# SCO1952 (Nucleotide-binding protein SCO1952) in Streptomyces coelicolor

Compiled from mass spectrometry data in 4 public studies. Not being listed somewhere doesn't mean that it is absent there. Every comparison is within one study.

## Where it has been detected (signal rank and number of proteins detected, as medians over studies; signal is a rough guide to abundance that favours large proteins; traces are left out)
* cultured cells — rank 560 of 1900 (4 studies, 430 to 870)

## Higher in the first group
* 41 h vs 29 h after inoculation (after vs before phosphate depletion) [mycelium of Streptomyces coelicolor M145 from batch fermentations]: 2.2-fold (n=3)
* 65 h vs 33 h after inoculation (after vs before phosphate depletion) [mycelium of Streptomyces coelicolor M1152 from batch fermentations]: 1.7-fold (n=3)
* atrA overexpression vs empty vector, both in scbA deletion strain, 27 h [Streptomyces coelicolor A3(2) scbA deletion strains grown on solid 79NG medium]: 2.4-fold (n=3)